**panC – Pantothenate synthetase in Akkermansia muciniphila**

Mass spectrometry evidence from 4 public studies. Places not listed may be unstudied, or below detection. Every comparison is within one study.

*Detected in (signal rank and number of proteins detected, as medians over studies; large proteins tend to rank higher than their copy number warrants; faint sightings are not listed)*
  cultured cells [rank 630 of 1500 (3 studies, 510 to 1000)]

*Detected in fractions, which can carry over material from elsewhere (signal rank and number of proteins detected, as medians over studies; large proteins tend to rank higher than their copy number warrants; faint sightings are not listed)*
  cultured cells, extracellular vesicles [rank 310 of 1200 (1 study)]

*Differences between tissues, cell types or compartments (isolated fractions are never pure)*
  extracellular vesicles vs EV-free supernatant [secreted fractions of Akkermansia muciniphila culture medium]: 5.5× higher (n=3)